Title: Protein abundance in wild-type Burkholderia cenocepacia K56-2 whole cells (1 to 429 of 3861)

Whole-cell lysates of the cystic fibrosis isolate Burkholderia cenocepacia K56-2 were digested with trypsin and measured by label-free data-independent acquisition. In this species many proteins carry an O-linked glycan, added by the oligosaccharyltransferase PglL. The cells were washed in buffer before lysis to remove medium components.

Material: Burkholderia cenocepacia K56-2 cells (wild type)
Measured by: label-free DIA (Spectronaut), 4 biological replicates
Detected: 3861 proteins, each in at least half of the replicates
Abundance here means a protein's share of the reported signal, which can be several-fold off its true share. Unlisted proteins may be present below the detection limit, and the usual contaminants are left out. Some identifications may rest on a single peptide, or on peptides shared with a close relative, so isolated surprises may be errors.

rank	id	protein	abundance (%)
1	B4EC20	redoxin	9.8
2	B4ECT7	chaperonin GroL	1.9
3	tufA1	Elongation factor Tu	1.8
4	B4EB48	OmpA family protein	0.96
5	B4EQ59	inclusion body protein	0.94
6	B4EFM0	DNA-binding protein HU	0.94
7	B4EG36	universal stress family protein	0.87
8	rplL	Large ribosomal subunit protein bL12	0.81
9	B4EEU6	ABC transporter, substrate-binding protein, family 3	0.79
10	B4ECT8	chaperonin GroS	0.78
11	mdh	Malate dehydrogenase	0.72
12	B4EAS3	ribosomal subunit interface protein	0.69
13	B4E9F6	superoxide dismutase (Fe)	0.57
14	B4EDC1	peptidoglycan-associated lipoprotein	0.54
15	B4EC21	carboxymuconolactone decarboxylase family protein	0.52
16	B4EMP6	PF05957 family protein	0.51
17	B4E9X7	saccharopine dehydrogenase	0.5
18	rpsQ	Small ribosomal subunit protein uS17	0.48
19	B4EFB7	citrate (Si)-synthase	0.47
20	B4EEU7	Glu/Leu/Phe/Val dehydrogenase, dimerization domain protein	0.46
21	B4E5F7	phosphate ABC transporter, phosphate-binding protein PstS	0.45
22	B4E7A4	DNA-binding protein HU	0.45
23	tig	Trigger factor	0.45
24	B4EDT5	phasin protein	0.44
25	443594738	ribosomal protein S1	0.42
26	B4EAI3	acyl carrier protein	0.42
27	tsf	Elongation factor Ts	0.41
28	dnaK	Chaperone protein DnaK	0.41
29	rplQ	Large ribosomal subunit protein bL17	0.41
30	B4EMR4	gram-negative porin	0.4
31	rpmB	Large ribosomal subunit protein bL28	0.4
32	B4EE19	ferritin-like protein	0.39
33	B4EB05	ATP-dependent chaperone protein ClpB	0.38
34	B4EB46	PF09832 family protein	0.38
35	rplV	Large ribosomal subunit protein uL22	0.35
36	sucC	Succinate--CoA ligase [ADP-forming] subunit beta	0.35
37	B4EK33	GroES-like protein	0.33
38	B4EFB5	succinate dehydrogenase iron-sulfur subunit	0.33
39	B4EEM7	bacterioferritin	0.32
40	B4EIB1	GroES-like protein	0.32
41	B4ECY3	redoxin	0.32
42	B4EIA7	Uncharacterized protein	0.32
43	B4EP31	chaperonin GroL	0.31
44	443605787	ATP synthase F1, beta subunit	0.31
45	rplW	Large ribosomal subunit protein uL23	0.31
46	rplR	Large ribosomal subunit protein uL18	0.31
47	rpsS	Small ribosomal subunit protein uS19	0.31
48	B4EE31	YceI-like domain protein	0.3
49	rplI	Large ribosomal subunit protein bL9	0.3
50	rplE	Large ribosomal subunit protein uL5	0.3
51	rplF	Large ribosomal subunit protein uL6	0.3
52	rplM	Large ribosomal subunit protein uL13	0.29
53	rpmA	Large ribosomal subunit protein bL27	0.29
54	B4EJJ0	universal stress family protein	0.29
55	rpsO	Small ribosomal subunit protein uS15	0.28
56	443598720	ribosomal protein L25, Ctc-form	0.28
57	B4EEX6	glyceraldehyde-3-phosphate dehydrogenase, type I	0.27
58	rpsE	Small ribosomal subunit protein uS5	0.27
59	ndk	Nucleoside diphosphate kinase	0.27
60	BCAM2468	Putative aldehyde dehydrogenase family protein	0.27
61	B4ENF7	thermolysin metallopeptidase, catalytic domain protein	0.26
62	rpsP	Small ribosomal subunit protein bS16	0.26
63	rplN	Large ribosomal subunit protein uL14	0.26
64	443602959	flagellin protein	0.26
65	B4E9I2	cyclopropane-fatty-acyl-phospholipid synthase	0.25
66	hfq	RNA-binding protein Hfq	0.25
67	rpsD	Small ribosomal subunit protein uS4	0.25
68	B4EIA6	universal stress family protein	0.25
69	B4E905	putative cold shock domain protein CspD	0.24
70	B4EFA6	aconitate hydratase 1	0.24
71	B4E5B7	translation elongation factor G	0.24
72	443594021	P-aminobenzoate N-oxygenase AurF domain protein	0.23
73	B4E5A1	phenylacetate-CoA oxygenase, PaaH subunit	0.23
74	443602598	OmpA family protein	0.23
75	sucD	Succinate--CoA ligase	0.23
76	atpA	ATP synthase subunit alpha	0.23
77	B4EJI6	universal stress family protein	0.23
78	rpsC	Small ribosomal subunit protein uS3	0.22
79	B4EIC0	Glutamyl-tRNA amidotransferase	0.22
80	rpoA	DNA-directed RNA polymerase subunit alpha	0.22
81	B4ED01	lysine-arginine-ornithine-binding periplasmic protein	0.22
82	B4EAP2	electron transfer flavoprotein domain protein	0.22
83	rpsG	Small ribosomal subunit protein uS7	0.22
84	B4E912	translation elongation factor G	0.22
85	BceJ2315_00090	Putative pterin-4-alpha-carbinolamine dehydratase	0.22
86	rplJ	Large ribosomal subunit protein uL10	0.22
87	B4E5A0	phenylacetate-CoA oxygenase, PaaI subunit	0.21
88	phaA	Putative poly-beta-hydroxy-butyrate storage protein	0.21
89	B4E7M0	dihydrolipoyllysine-residue succinyltransferase, E2 component of oxoglutarate dehydrogenase (succinyl-transferring) complex	0.21
90	rplO	Large ribosomal subunit protein uL15	0.21
91	rpsB	Small ribosomal subunit protein uS2	0.21
92	eno	Enolase	0.21
93	B4ED28	ABC transporter, solute-binding protein	0.21
94	B4E7B9	phenylacetic acid degradation protein paaN	0.2
95	rpsR	Small ribosomal subunit protein bS18	0.2
96	rplP	Large ribosomal subunit protein uL16	0.2
97	rpsI	Small ribosomal subunit protein uS9	0.2
98	B4EEP2	aminotransferase, class I/II	0.2
99	rpsK	Small ribosomal subunit protein uS11	0.2
100	B4E6Q3	glutathione S-transferase, N-terminal domain protein	0.2
101	B4EAI8	ribosomal protein L32	0.2
102	etfB	Electron transfer flavoprotein beta-subunit	0.19
103	B4E8T6	PrkA serine protein kinase	0.19
104	B4E8A5	ABC transporter, substrate-binding protein, family 3	0.19
105	B4EAC8	OmpW family protein	0.19
106	B4EPX4	acyl-CoA dehydrogenase N-terminal domain protein	0.19
107	ssb	Single-stranded DNA-binding protein	0.19
108	443603525	ribosomal protein L33	0.19
109	rpsM	Small ribosomal subunit protein uS13	0.18
110	frr	Ribosome-recycling factor	0.18
111	rpsF	Small ribosomal subunit protein bS6	0.18
112	B4EDT8	pyruvate dehydrogenase (acetyl-transferring), homodimeric type	0.18
113	B4EBM3	ATP-dependent Clp endopeptidase, proteolytic subunit ClpP	0.18
114	rplD	Large ribosomal subunit protein uL4	0.18
115	B4E559	MarR family protein	0.18
116	katG1	Catalase-peroxidase 1	0.17
117	B4E6G8	Hsp90 protein	0.17
118	adk	Adenylate kinase	0.17
119	B4E5A2	phenylacetate-CoA oxygenase, PaaG subunit	0.17
120	B4E8T0	periplasmic binding protein and sugar binding domain of the LacI family protein	0.17
121	B4E8G2	PF04402 family protein	0.17
122	B4E598	phenylacetate-CoA oxygenase/reductase, PaaK subunit	0.17
123	rplU	Large ribosomal subunit protein bL21	0.17
124	grpE	Protein GrpE	0.16
125	rplA	Large ribosomal subunit protein uL1	0.16
126	ilvC	Ketol-acid reductoisomerase (NADP(+))	0.16
127	rpsJ	Small ribosomal subunit protein uS10	0.16
128	B4EAY5	thioredoxin	0.16
129	B4EA23	fructose-bisphosphate aldolase, class II, Calvin cycle subtype	0.16
130	B4EF86	phosphogluconate dehydrogenase (decarboxylating)	0.16
131	pdxH	Pyridoxine/pyridoxamine 5'-phosphate oxidase	0.16
132	rplS	Large ribosomal subunit protein bL19	0.16
133	B4EFB4	succinate dehydrogenase, flavoprotein subunit	0.15
134	B4EN25	rhodanese-like protein	0.15
135	B4EG91	Orn/Lys/Arg decarboxylase, major domain protein	0.15
136	pckG	Phosphoenolpyruvate carboxykinase	0.15
137	B4EPX2	methyltransferase domain protein	0.15
138	metK	S-adenosylmethionine synthase	0.14
139	B4E908	isocitrate dehydrogenase, NADP-dependent	0.14
140	B4EB72	Exported protein	0.14
141	B4EIZ8	Exported protein	0.14
142	B4EA41	translation elongation factor P	0.14
143	B4EAG0	acetoacetyl-CoA reductase	0.14
144	B4EDI9	ribosomal protein S21	0.14
145	B4E909	isocitrate dehydrogenase, NADP-dependent	0.13
146	B4EI89	CS domain protein	0.13
147	B4ED76	peptidyl-prolyl cis-trans isomerase, cyclophilin-type	0.13
148	atpH	ATP synthase subunit delta	0.13
149	rpsH	Small ribosomal subunit protein uS8	0.13
150	B4EAH2	adenylosuccinate synthase	0.13
151	BCAL0343	Putative type VI secretion system protein TssD	0.13
152	B4EFA8	Exported protein	0.13
153	B4E7M1	dihydrolipoyl dehydrogenase	0.13
154	B4EIA3	universal stress family protein	0.13
155	ppa	Inorganic pyrophosphatase	0.13
156	B4EME8	H-NS histone family protein	0.12
157	B4EI97	nitroreductase family protein	0.12
158	rplC	Large ribosomal subunit protein uL3	0.12
159	gcvT	Aminomethyltransferase	0.12
160	nuoD	NADH-quinone oxidoreductase subunit D	0.12
161	B4EE55	chemotaxis protein CheW	0.12
162	B4EC81	pyruvate, water dikinase	0.12
163	purM	Phosphoribosylformylglycinamidine cyclo-ligase	0.12
164	rpmI	Large ribosomal subunit protein bL35	0.12
165	B4ECD4	phosphoglucomutase/phosphomannomutase, alpha/beta/alpha domain I	0.12
166	hemL	Glutamate-1-semialdehyde 2,1-aminomutase	0.12
167	B4ECQ9	isocitrate lyase-like protein	0.12
168	B4EAG7	PF04325 family protein	0.12
169	B4EIY5	metallo-beta-lactamase domain protein	0.12
170	B4E5Y8	porphobilinogen synthase	0.11
171	B4EN33	ribosomal protein S21	0.11
172	B4EBP0	cold-shock DNA-binding domain protein	0.11
173	B4E611	transposase IS200-like protein	0.11
174	B4E5F4	ATP-dependent metallopeptidase HflB	0.11
175	B4E8I7	ABC transporter, substrate-binding protein, family 5	0.11
176	ddl	D-alanine--D-alanine ligase	0.11
177	B4EIA4	universal stress family protein	0.11
178	B4EBL2	PPIC-type PPIASE domain protein	0.11
179	B4EEC7	N-acetyl-gamma-glutamyl-phosphate reductase	0.11
180	443603060	H-NS histone family protein	0.11
181	B4E5A7	transcription termination/antitermination factor NusG	0.11
182	lpxA	Acyl-[acyl-carrier-protein]--UDP-N-acetylglucosamine O-acyltransferase	0.11
183	dapD	2,3,4,5-tetrahydropyridine-2,6-dicarboxylate N-succinyltransferase	0.11
184	B4ECB7	putative protein-L-isoaspartate O-methyltransferase	0.11
185	B4EEU9	adenylosuccinate lyase	0.11
186	B4EA88	lipoprotein, YaeC family	0.11
187	B4EFZ6	glycine C-acetyltransferase	0.1
188	rpsL	Small ribosomal subunit protein uS12	0.1
189	B4EA22	phosphoribosylaminoimidazolesuccinocarboxamide synthase	0.1
190	B4EE70	adenosylhomocysteinase	0.1
191	B4EBP2	gram-negative porin	0.1
192	B4E7H0	CBS domain protein	0.1
193	secB	Protein-export protein SecB	0.1
194	B4E6U0	cold-shock DNA-binding domain protein	0.1
195	BCAS0209	3-oxoacyl-[acyl-carrier-protein] synthase	0.1
196	rpsN	Small ribosomal subunit protein uS14	0.1
197	rpmE2	Large ribosomal subunit protein bL31B	0.1
198	tal	Transaldolase	0.1
199	aer	Putative aerotaxis receptor	0.1
200	B4EI91	BON domain protein	0.1
201	B4EPY2	phosphopantetheine attachment domain protein	0.1
202	B4E5L6	NADH dehydrogenase (quinone), G subunit	0.099
203	nusA	Transcription termination/antitermination protein NusA	0.099
204	purH	Bifunctional purine biosynthesis protein PurH	0.098
205	B4ED89	dihydrodipicolinate synthase	0.098
206	B4ECY2	acyl-CoA dehydrogenase, N-terminal domain protein	0.098
207	B4EI88	PF07369 family protein	0.097
208	pdhB	Acetyltransferase component of pyruvate dehydrogenase complex	0.097
209	B4ELC2	serine metalloprotease MprA	0.096
210	rpoB	DNA-directed RNA polymerase subunit beta	0.095
211	B4EG35	cyclic nucleotide-binding domain protein	0.095
212	443605444	ribonucleoside-diphosphate reductase, alpha subunit	0.094
213	B4EFL8	UTP--glucose-1-phosphate uridylyltransferase	0.094
214	B4ED75	peptidyl-prolyl cis-trans isomerase, cyclophilin-type	0.094
215	B4EBI9	ankyrin repeat protein	0.094
216	B4EE04	3-deoxy-7-phosphoheptulonate synthase	0.093
217	B4E5V4	redoxin	0.093
218	B4EC29	PspA/IM30 family protein	0.093
219	B4EBM1	endopeptidase La	0.092
220	tolB	Tol-Pal system protein TolB	0.091
221	nuoC	NADH-quinone oxidoreductase subunit C	0.09
222	B4E9J0	kynureninase	0.089
223	hslU	ATP-dependent protease ATPase subunit HslU	0.089
224	B4E9M7	thiol:disulfide interchange protein DsbA	0.089
225	B4E589	orotate phosphoribosyltransferase	0.089
226	B4E6I3	Exported protein	0.089
227	B4E7K0	Exported protein	0.088
228	B4E628	toluene tolerance protein Ttg2D	0.088
229	B4EET2	tyrosine--tRNA ligase	0.087
230	B4ECZ5	succinylornithine transaminase family	0.087
231	BCAM1919	Hypothetical phage protein	0.087
232	B4EM17	flavin reductase	0.086
233	gpmA	2,3-bisphosphoglycerate-dependent phosphoglycerate mutase	0.086
234	B4EMY8	peptidyl-prolyl cis-trans isomerase, FKBP-type	0.086
235	rplB	Large ribosomal subunit protein uL2	0.085
236	443591261	ATP-binding cassette protein, ChvD family	0.085
237	BCAL0340	Putative lipoprotein	0.085
238	B4E5M4	triose-phosphate isomerase	0.084
239	B4EA63	peptidase, S41 family	0.084
240	gcvH	Glycine cleavage system H protein	0.084
241	B4EC18	response regulator receiver domain protein	0.083
242	argG	Argininosuccinate synthase	0.083
243	B4E6X6	Exported protein	0.083
244	phbB	Acetoacetyl-CoA reductase	0.083
245	B4EFV6	bacterial OB fold (BOF) protein	0.083
246	infB	Translation initiation factor IF-2	0.082
247	B4EJ34	UDP-glucose 4-epimerase	0.082
248	rpmD	Large ribosomal subunit protein uL30	0.082
249	B4EI87	universal stress family protein	0.082
250	B4EEW6	ferric uptake regulator	0.082
251	BCAS0217	Uncharacterized protein	0.082
252	hisA	1-(5-phosphoribosyl)-5-[(5-phosphoribosylamino)methylideneamino] imidazole-4-carboxamide isomerase	0.081
253	B4EBI0	LysM domain protein	0.08
254	B4EPZ2	alpha/beta hydrolase family protein	0.08
255	B4ELE1	dopa 4,5-dioxygenase family	0.08
256	B4EB22	redoxin	0.08
257	rplK	Large ribosomal subunit protein uL11	0.079
258	B4EAI6	3-oxoacyl-(acyl carrier protein) synthase III	0.079
259	BCAL1299	Tetratricopeptide repeat protein	0.079
260	B4EN24	dienelactone hydrolase family protein	0.078
261	B4E6U4	monothiol glutaredoxin, Grx4 family	0.078
262	443598717	ribose-phosphate diphosphokinase	0.078
263	BCAL0971	4Fe-4S ferredoxin	0.078
264	B4EBC5	Tim44-like domain protein	0.077
265	B4E9Q4	serine-type D-Ala-D-Ala carboxypeptidase	0.077
266	aspS	Aspartate--tRNA(Asp/Asn) ligase	0.077
267	443603827	acetyl-CoA C-acetyltransferase, partial	0.077
268	B4EEM6	fumarate hydratase I, N-terminal region or alpha subunit	0.076
269	B4EDV3	glutamine synthetase, type I	0.076
270	B4EEV4	2-dehydro-3-deoxyphosphogluconate aldolase/4-hydroxy-2-oxoglutarate aldolase	0.076
271	443598521	LysM domain protein, partial	0.076
272	B4ECM2	outer membrane protein, OmpH-like protein	0.076
273	B4E6T8	nitroreductase family protein	0.076
274	443604248	aspartate kinase, monofunctional class	0.076
275	B4E6C7	Exported protein	0.075
276	B4EJ31	aminotransferase, class I/II	0.075
277	B4EK05	PF07063 family protein	0.075
278	B4EQ58	inclusion body protein	0.074
279	B4EE60	chemotaxis protein CheY	0.074
280	443592337	glycerol kinase	0.074
281	B4EG28	oxidoreductase, aldo/keto reductase family protein	0.073
282	B4E718	four helix bundle sensory module for signal transduction	0.073
283	B4E7L8	GTP-binding protein TypA	0.072
284	B4EJ33	PF07369 family protein	0.072
285	B4EKR8	Exported protein	0.072
286	443601648	acetoacetyl-CoA reductase	0.071
287	hisS	Histidine--tRNA ligase	0.071
288	B4E8T7	PF04285 family protein	0.071
289	B4EMQ9	CBS domain protein	0.071
290	BceJ2315_30870	UPF0301 protein BceJ2315_30870	0.071
291	B4EJN2	aldehyde dehydrogenase (NAD) domain protein	0.071
292	B4EF03	receptor family ligand-binding region	0.07
293	astD	N-succinylglutamate 5-semialdehyde dehydrogenase	0.07
294	B4E9Q5	putative D-amino-acid transaminase	0.07
295	443591023	septum site-determining protein MinD	0.07
296	B4ECZ0	KR domain protein	0.069
297	cheB	Chemotaxis response regulator protein-glutamate methylesterase	0.069
298	B4EDH9	HAD hydrolase, family IB	0.069
299	cheA	Chemotaxis two-component sensor kinase CheA	0.069
300	B4E7Z3	RNA polymerase-binding protein DksA	0.069
301	rplX	Large ribosomal subunit protein uL24	0.069
302	B4EDX3	urocanate hydratase	0.069
303	B4EM96	aconitate hydratase 2	0.068
304	B4E7X4	cell division protein FtsA	0.068
305	B4EEY4	ATP synthase F0, C subunit	0.068
306	BCAM0600	DUF2760 domain-containing protein	0.068
307	B4E9Q6	PF04359 family protein	0.067
308	argB	Acetylglutamate kinase	0.067
309	B4EE32	YceI-like domain protein	0.066
310	443604890	H-NS histone family protein	0.066
311	B4ECD2	PF11004 family protein	0.066
312	B4ELF4	PRC-barrel domain protein	0.066
313	443604375	putative PTS IIA-like nitrogen-regulatory protein PtsN	0.066
314	443591957	PF05957 family protein	0.065
315	astB	N-succinylarginine dihydrolase	0.065
316	B4EE26	preprotein translocase, YajC subunit	0.065
317	pheS	Phenylalanine--tRNA ligase alpha subunit	0.065
318	B4E569	adenylate cyclase	0.065
319	B4ELZ9	malate synthase G	0.065
320	BCAM1920	Hypothetical phage protein	0.065
321	B4EA45	pyridoxine 5'-phosphate synthase	0.065
322	B4EA28	branched-chain-amino-acid transaminase	0.065
323	B4EAL6	fumarate hydratase, class II	0.064
324	fbp	Fructose-1,6-bisphosphatase class 1	0.063
325	443598388	ATP-dependent Clp protease, ATP-binding subunit ClpX	0.063
326	B4EAY7	transcription termination factor Rho	0.062
327	pheT	Phenylalanine--tRNA ligase beta subunit	0.062
328	serC	Phosphoserine aminotransferase	0.062
329	B4EDU2	peptidase family M3	0.061
330	B4EC25	acetylornithine deacetylase ArgE	0.061
331	B4EAM4	TldD/PmbA family protein	0.061
332	B4EBF4	glycine--tRNA ligase, beta subunit	0.061
333	BCAL0831	Putative storage protein	0.061
334	B4EEX7	transketolase	0.061
335	minE	Cell division topological specificity factor	0.061
336	hutH	Histidine ammonia-lyase	0.06
337	B4EDV4	Rhodanese domain-containing protein	0.06
338	B4EDT6	dihydrolipoyl dehydrogenase	0.06
339	BCAL0462	Putative DNA topoisomerase III	0.06
340	serS	Serine--tRNA ligase	0.06
341	B4EE74	dienelactone hydrolase family protein	0.059
342	B4EB20	RmlD substrate binding domain protein	0.059
343	B4EAD0	aldehyde dehydrogenase (NAD) family protein	0.059
344	B4E7X9	exodeoxyribonuclease III	0.059
345	B4E5L8	NADH dehydrogenase subunit E	0.058
346	B4ECD8	UDP-glucose 4-epimerase	0.058
347	B4EAI2	beta-ketoacyl-acyl-carrier-protein synthase II	0.058
348	pyrG	CTP synthase	0.058
349	prfB	Peptide chain release factor 2	0.058
350	B4EK38	acid phosphatase AcpA	0.057
351	pnp	Polyribonucleotide nucleotidyltransferase	0.057
352	atpF	ATP synthase subunit b	0.057
353	lysS	Lysine--tRNA ligase	0.057
354	B4EA04	outer membrane multidrug efflux protein OprB	0.057
355	B4ECY9	glycine hydroxymethyltransferase	0.057
356	B4E8H9	ferredoxin--NADP(+) reductase	0.057
357	B4ECM3	outer membrane protein assembly complex, YaeT protein	0.057
358	gltX	Glutamate--tRNA ligase	0.057
359	B4E804	oxidoreductase, aldo/keto reductase family protein	0.057
360	B4E6J6	UDP-N-acetylmuramoyl-tripeptide--D-alanyl-D-alanine ligase	0.056
361	B4EA25	phosphoglycerate kinase	0.056
362	B4E8B0	nitrogen regulatory protein P-II	0.056
363	B4EN34	YqeY-like protein	0.056
364	nuoI	NADH-quinone oxidoreductase subunit I	0.056
365	rph	Ribonuclease PH	0.056
366	B4EAH7	serine protease MucD	0.056
367	B4EKJ3	chaperonin GroL	0.056
368	B4E7C0	enoyl-CoA hydratase/isomerase family protein	0.055
369	proS	Proline--tRNA ligase	0.055
370	B4E6Y2	alanine--tRNA ligase	0.055
371	BCAM0944	Putative lipoprotein	0.054
372	B4EPX9	P-aminobenzoate N-oxygenase AurF	0.054
373	B4EHC3	2-aminoethylphosphonate--pyruvate transaminase	0.054
374	B4E9M5	ABC transporter, substrate-binding protein, family 5	0.054
375	443605819	translation initiation factor IF-3	0.054
376	rpoZ	DNA-directed RNA polymerase subunit omega	0.054
377	rpiA	Ribose-5-phosphate isomerase A	0.054
378	B4E9M8	sporulation and cell division repeat protein	0.053
379	B4EB03	Exported protein	0.053
380	rpmC	Large ribosomal subunit protein uL29	0.053
381	B4EN28	polyprenyl synthetase	0.053
382	B4E713	UTP--glucose-1-phosphate uridylyltransferase	0.052
383	B4ECJ3	acetyltransferase, GNAT family	0.052
384	B4EQD8	ProQ/FINO family protein	0.052
385	B4EEJ9	carbamoyl-phosphate synthase, large subunit	0.052
386	B4EDC2	tol-pal system protein YbgF	0.052
387	B4EEW5	SmpA/OmlA family protein, partial	0.052
388	B4EAC3	ABC transporter, solute-binding protein	0.052
389	B4EB11	threonine synthase	0.052
390	B4E9H9	thioredoxin	0.051
391	B4ELT0	ABC transporter, permease protein	0.051
392	B4EEV2	carbohydrate kinase, thermoresistant glucokinase family	0.051
393	B4E5V8	ribonucleoside-diphosphate reductase, beta subunit	0.051
394	B4E688	gram-negative porin	0.051
395	B4EPX6	acyl-CoA ligase (AMP-forming), exosortase A-associated	0.051
396	atpG	ATP synthase gamma chain	0.051
397	suhB	Putative Nus factor SuhB	0.051
398	ispG	4-hydroxy-3-methylbut-2-en-1-yl diphosphate synthase (flavodoxin)	0.05
399	B4EH05	DUF4148 domain-containing protein	0.05
400	B4E7L9	oxoglutarate dehydrogenase (succinyl-transferring), E1 component	0.05
401	443599506	RNA polymerase sigma factor RpoD	0.05
402	B4EAW0	peptidase, M48 family	0.049
403	asd	Aspartate-semialdehyde dehydrogenase	0.049
404	B4E6E4	Lactonase, 7-bladed beta-propeller	0.049
405	B4E906	multicopper oxidase, partial	0.049
406	hldD	ADP-L-glycero-D-manno-heptose-6-epimerase	0.048
407	BCAS0725	Putative cytochrome c biogenesis protein	0.048
408	B4E7B8	3-oxoadipyl-CoA thiolase	0.048
409	B4E802	phytanoyl-CoA dioxygenase PhyH	0.048
410	B4E9N0	DUF1840 domain-containing protein	0.048
411	fabV	Enoyl-[acyl-carrier-protein] reductase [NADH]	0.048
412	B4EM05	toluene tolerance protein Ttg2D	0.048
413	443602134	dihydroorotase, homodimeric type	0.047
414	B4E732	ecotin	0.047
415	B4ED88	NlpB/DapX lipoprotein domain protein	0.047
416	B4ECJ7	trehalose-phosphatase	0.047
417	B4E9M1	carbonate dehydratase	0.046
418	B4EPH7	receptor family ligand-binding region	0.046
419	BCAM0967	Putative succinate dehydrogenase cytochrome b556 subunit	0.046
420	443598139	peptidase, M23 family	0.046
421	B4EF30	oxidoreductase, NAD-binding domain protein	0.046
422	B4E8F9	ATPase	0.046
423	argJ	Arginine biosynthesis bifunctional protein ArgJ	0.046
424	B4E7B2	ribulose-phosphate 3-epimerase	0.046
425	B4E5Y1	PF05673 family protein	0.046
426	B4EBZ8	zinc-finger domain protein	0.045
427	BCAL0889	NAD-dependent aldehyde dehydrogenase associated with FdhD	0.045
428	B4EAC9	nitronate monooxygenase	0.045
429	B4E5V6	glycine zipper 2TM domain protein	0.044

The most abundant rows are typical of a Gram-negative bacterium: a redoxin-family peroxidase, the GroEL/GroES chaperonin, elongation factor Tu, the nucleoid protein HU and many ribosomal proteins. Outer-membrane proteins such as an OmpA-family protein, a porin and peptidoglycan-associated lipoprotein also rank highly, along with iron-storage proteins (bacterioferritin, a ferritin-like protein) and a phasin.